# Rattus norvegicus Asgr2 Asialoglycoprotein receptor 2

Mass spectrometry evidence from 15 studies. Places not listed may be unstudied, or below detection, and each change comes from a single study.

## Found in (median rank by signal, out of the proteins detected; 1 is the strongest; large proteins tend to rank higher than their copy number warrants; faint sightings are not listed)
liver — no. 840 of 3100 (12 studies, middle half 740 to 1200)
primary hepatocytes — no. 1100 of 2200 (1 study)

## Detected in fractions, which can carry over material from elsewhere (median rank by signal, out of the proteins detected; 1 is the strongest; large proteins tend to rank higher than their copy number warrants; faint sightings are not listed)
liver, microsomes — no. 280 of 5400 (1 study)

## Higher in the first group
membrane-enriched fraction of rat L6 myoblast cell line differentiated into myotubes | 3 days of differentiation vs undifferentiated myoblasts | 3.1-fold (n=3)
membrane-enriched fraction of rat L6 myoblast cell line differentiated into myotubes | 7-day myotubes vs undifferentiated myoblasts | 2.9-fold (n=3)

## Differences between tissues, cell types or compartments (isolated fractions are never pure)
Rattus norvegicus | brain vs liver | quantified only in liver (n=3)
Rattus norvegicus | kidney vs liver | quantified only in liver (n=3)
Rattus norvegicus | liver vs brain | quantified only in liver (n=8, technical repeats)
Rattus norvegicus | testis vs liver, both fresh frozen | quantified only in liver frozen (n=4)
Rattus norvegicus | testis vs liver | quantified only in liver (n=3)